== Escherichia coli groS, 10 kDa chaperonin ==

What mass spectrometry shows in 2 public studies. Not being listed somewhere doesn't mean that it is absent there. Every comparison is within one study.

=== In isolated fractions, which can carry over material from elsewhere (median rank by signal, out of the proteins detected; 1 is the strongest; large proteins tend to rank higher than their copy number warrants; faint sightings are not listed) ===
- cultured cells, cell surface; #81 of 700 (1 study)

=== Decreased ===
- evolved K4Me1 vs K4e parental strain, during mevalonate production [engineered formatotrophic Escherichia coli K4 strains carrying the mevalonate pathway plasmid]: 2.2x (n=4)
- K4M* strain vs K4e parental strain [engineered formatotrophic Escherichia coli K4 strains]: 2x (n=3)
- evolved K4Me1 vs K4e parental strain [engineered formatotrophic Escherichia coli K4 strains]: 2.1x (n=3)
- evolved K4Me2 vs K4e parental strain [engineered formatotrophic Escherichia coli K4 strains]: 2.4x (n=3)